== XRCC2 DNA repair protein XRCC2, Homo sapiens ==

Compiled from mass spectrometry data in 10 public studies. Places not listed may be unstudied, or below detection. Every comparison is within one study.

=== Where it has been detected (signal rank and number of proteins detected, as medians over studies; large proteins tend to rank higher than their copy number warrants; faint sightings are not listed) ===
  germinal vesicle oocytes [no. 3800 of 6000 (1 study)]
  NCI-H2030 cells [no. 5500 of 7900 (1 study)]

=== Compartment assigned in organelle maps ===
  nucleus [NCI-H1568 cells, NCI-H1975 cells, NCI-H2009 cells]
  nucleosol [MCF7 cells, NCI-H322 cells]

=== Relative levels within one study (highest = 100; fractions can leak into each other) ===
  HCC1954 cells 100, HCC1569 cells 87, HCC1937 cells 83, HCC70 cells 73, down to SK-BR-3 cells 46

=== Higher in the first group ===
  human HMC3 microglial cells; Torin2 (24 h) vs DMSO: 1.9× (n=3)
  early-stage non-small cell lung cancer tumours; large cell neuroendocrine carcinoma vs adenocarcinoma: 1.6× (n=10)

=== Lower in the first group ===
  human OMM2.5 uveal melanoma cells expressing Cas9 with a doxycycline-inducible CDS2 sgRNA; doxycycline-induced CDS2 knockout vs DMSO vehicle: 1.4× (n=3)

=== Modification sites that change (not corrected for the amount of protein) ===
  S10 phosphorylation (O43543): human retinal pigment epithelial cells; okadaic acid vs untreated: 2.1× higher (n=3)
  T12 phosphorylation (O43543): human BL-2 Burkitt lymphoma cells; 30 min anti-IgM stimulation vs unstimulated, both with DMSO solvent: 1.6× lower (n=2)